== ALDH4A1 (Multifunctional fusion protein) in Cavia porcellus ==

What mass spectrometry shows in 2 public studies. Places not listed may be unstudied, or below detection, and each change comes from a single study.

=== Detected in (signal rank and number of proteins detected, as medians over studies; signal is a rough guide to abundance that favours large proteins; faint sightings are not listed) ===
- choroid — no. 430 of 6700 (1 study)
- sclera — no. 1300 of 6100 (1 study)
- retina — no. 1800 of 6600 (1 study)
- cochlea — no. 900 of 1300 (1 study)